## Chtop Chromatin target of PRMT1 protein, Mesocricetus auratus [A0A3Q0D6B1]

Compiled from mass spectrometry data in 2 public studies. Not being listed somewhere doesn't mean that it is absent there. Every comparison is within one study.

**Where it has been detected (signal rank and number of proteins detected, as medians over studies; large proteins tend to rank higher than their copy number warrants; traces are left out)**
  BHK-21 cells | rank 2600 of 7000 (1 study)
  inferior colliculus | rank 2800 of 5000 (1 study)

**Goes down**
  4 °C cold exposure vs 37 °C — hamster BHK-21 fibroblast cells — 1.4-fold (n=4)